**Plasma lipids in adult male C57BL/6 mice on high-fat diet versus chow**

Adult male C57BL/6 mice were fed either a standard chow diet or a 60% fat diet for 10 weeks. Plasma was collected after a four-hour fast at three times of day. Lipids were extracted with an automated MTBE/methanol liquid-liquid extraction and measured by untargeted reversed-phase LC-MS. A 60% fat diet is a common model of diet-induced obesity and dyslipidemia.

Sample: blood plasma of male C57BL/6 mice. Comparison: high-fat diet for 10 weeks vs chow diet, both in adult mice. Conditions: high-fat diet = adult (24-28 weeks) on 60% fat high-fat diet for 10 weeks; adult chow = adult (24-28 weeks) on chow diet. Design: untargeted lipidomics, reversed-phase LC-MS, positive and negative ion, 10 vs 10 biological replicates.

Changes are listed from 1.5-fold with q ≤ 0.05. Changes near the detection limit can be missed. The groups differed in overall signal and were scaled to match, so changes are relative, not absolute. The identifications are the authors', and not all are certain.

Of 204 compounds tested, 57 were higher and 31 lower in “high-fat diet” than in “adult chow”.

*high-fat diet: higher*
* SM 18:2;O2/24:4  19-fold, 10/10 agree, q=2e-09
* SM 18:1;O2/22:5  16-fold, 10/10 agree, q=2e-13
* PC 22:5_20:4  14-fold, 10/10 agree, q=5e-11
* PC 18:0_22:5  10-fold, 10/10 agree, q=3e-16
* SM 18:2;O2/20:1  8.8-fold, 10/10 agree, q=5e-08
* HexCer 18:1;O2/20:0  6.4-fold, 10/10 agree, q=1e-13
* PC 20:4_14:0  5.1-fold, 10/10 agree, q=6e-10
* PC 20:3_20:4  4.5-fold, 10/10 agree, q=8e-09
* TG 18:0_18:1_22:4  4.1-fold, 10/10 agree, q=2e-11
* PC O-16:0_22:4  3.9-fold, 10/10 agree, q=2e-16
* HexCer 18:0;O3/16:0  3.8-fold, 10/10 agree, q=1e-12
* SM 18:1;O2/20:0  3.8-fold, 10/10 agree, q=2e-14
* PC 20:4_15:0  3.7-fold, 10/10 agree, q=5e-11
* PC 44:10  3.5-fold, 10/10 agree, q=6e-11
* SM 18:2;O2/20:0  3.5-fold, 10/10 agree, q=3e-11
* PC P-18:0_20:4  3.3-fold, 10/10 agree, q=9e-12
* LPC 24:4  3.3-fold, 10/10 agree, q=8e-14
* LPC 22:4  3.2-fold, 10/10 agree, q=6e-13
* PC 17:0_20:4  3.1-fold, 10/10 agree, q=4e-10
* LPC 22:4/0:0  3.1-fold, 10/10 agree, q=3e-12
* SM 18:0;O2/20:0  3.1-fold, 10/10 agree, q=1e-10
* LPC 20:4  3-fold, 10/10 agree, q=1e-08
* SM 18:1;O2/24:6  3-fold, 9/10 agree, q=3e-05
* SM 18:1;O2/20:1  2.9-fold, 10/10 agree, q=1e-08
* PC P-18:0_20:3  2.8-fold, 10/10 agree, q=1e-12
* PC 18:0_20:3  2.7-fold, 10/10 agree, q=4e-10
* PE O-18:0/20:4  2.7-fold, 10/10 agree, q=4e-10
* SM 17:1;O2/20:0  2.7-fold, 10/10 agree, q=2e-10
* SM 18:1;O2/18:2  2.6-fold, 10/10 agree, q=1e-09
* LPC 0:0/18:0  2.6-fold, 10/10 agree, q=2e-11
* PC 16:0_20:4  2.6-fold, 10/10 agree, q=2e-09
* SM 18:1;O2/18:1  2.4-fold, 10/10 agree, q=3e-06
* PC 20:4_20:2  2.3-fold, 10/10 agree, q=6e-09
* PC O-16:0_20:4  2.2-fold, 10/10 agree, q=9e-11
* DG 16:0_20:4  2.2-fold, 10/10 agree, q=5e-08
* SM 18:0;O3/16:0  2.2-fold, 10/10 agree, q=2e-09
* HexCer 18:0;O3/24:1  2.2-fold, 10/10 agree, q=7e-11
* TG 18:0_18:1_20:0  2.1-fold, 10/10 agree, q=1e-06
* PC 18:0/18:1  2.1-fold, 10/10 agree, q=3e-09
* TG 16:0_18:1_20:1  2.1-fold, 10/10 agree, q=4e-07
* PC P-16:0_20:3  2.1-fold, 10/10 agree, q=6e-10
* SM 18:0;O2/16:0  2.1-fold, 10/10 agree, q=5e-08
* SM 18:1;O2/17:0  2-fold, 10/10 agree, q=0.0005
* PC 16:0/18:3  2-fold, 10/10 agree, q=1e-08
* SM 16:1;O3/18:0  1.8-fold, 10/10 agree, q=7e-08
* PC 22:6_18:2  1.8-fold, 9/10 agree, q=0.0003
* PC 15:0_20:4  1.8-fold, 10/10 agree, q=4e-06
* PC 16:0_24:6  1.8-fold, 10/10 agree, q=7e-08
* SM 16:0;O2/24:0  1.8-fold, 10/10 agree, q=0.0005
* CAR 22:0  1.7-fold, 10/10 agree, q=2e-05
* HexCer 18:1;O2/16:0  1.7-fold, 10/10 agree, q=3e-05
* LPC P-18:1  1.6-fold, 10/10 agree, q=5e-08
* SM 34:2;O2  1.6-fold, 10/10 agree, q=2e-08
* PC 18:1_18:3  1.6-fold, 10/10 agree, q=2e-07
* TG 18:1_22:5_22:6  1.6-fold, 10/10 agree, q=0.005
* SM 18:0;O2/16:1  1.5-fold, 10/10 agree, q=5e-07
* TG 16:0_20:4_22:6  1.5-fold, 10/10 agree, q=6e-07

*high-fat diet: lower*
* TG 18:3_20:5_20:5  42-fold, 10/10 agree, q=3e-10
* DG 20:5_20:5  22-fold, 10/10 agree, q=2e-11
* TG 20:5_20:5_22:6  18-fold, 10/10 agree, q=2e-11
* SM 17:2;O3/19:0  16-fold, 10/10 agree, q=4e-15
* LPE 20:5  13-fold, 10/10 agree, q=2e-15
* PC P-16:0_20:5  13-fold, 10/10 agree, q=3e-16
* PE P-18:1_18:3  11-fold, 10/10 agree, q=3e-11
* DG 18:2_20:5  8.1-fold, 10/10 agree, q=3e-09
* LPC 20:5  7.8-fold, 10/10 agree, q=2e-16
* TG 14:1_20:5_22:6  7.2-fold, 10/10 agree, q=8e-08
* TG 18:2_18:3_20:4  5.3-fold, 10/10 agree, q=4e-09
* LPC 19:1  3.8-fold, 10/10 agree, q=2e-09
* PC 18:3_18:2  3.6-fold, 10/10 agree, q=6e-11
* TG 20:4_20:5_22:6  3.4-fold, 10/10 agree, q=2e-08
* TG 18:1_18:2_22:1  2.9-fold, 10/10 agree, q=4e-06
* TG 16:0_22:6_22:6  2.8-fold, 10/10 agree, q=9e-11
* PC 20:5_18:2  2.7-fold, 10/10 agree, q=9e-09
* TG 12:1_16:0_18:2  2.7-fold, 10/10 agree, q=5e-06
* PC 20:4_16:0  2.7-fold, 10/10 agree, q=1e-10
* PI 16:0_20:3  2.4-fold, 10/10 agree, q=4e-11
* PC P-16:0_17:1  2.4-fold, 10/10 agree, q=7e-10
* PC 18:2_15:0  2.3-fold, 10/10 agree, q=5e-09
* PC 18:2/22:5  2.3-fold, 10/10 agree, q=2e-10
* PE 18:2_16:0  2.3-fold, 10/10 agree, q=5e-05
* LPC 24:5  2.2-fold, 10/10 agree, q=6e-11
* PI 18:1_22:6  2.2-fold, 10/10 agree, q=1e-07
* DG 16:0_16:1  2.1-fold, 8/10 agree, q=0.01
* PI 18:0_22:6  2.1-fold, 10/10 agree, q=3e-09
* PC 17:0_22:6  2-fold, 10/10 agree, q=6e-09
* LPC 16:1  2-fold, 10/10 agree, q=1e-07
* LPC 22:5/0:0  1.9-fold, 10/10 agree, q=1e-08

Lipids carrying eicosapentaenoic acid (20:5) fall sharply on the high-fat diet; TG 18:3_20:5_20:5 is down about 42-fold. Many species with 20:4 or 22:4 chains rise, along with many sphingomyelins. This largely reflects how the fatty acid supply of the two diets differs, rather than host metabolism alone.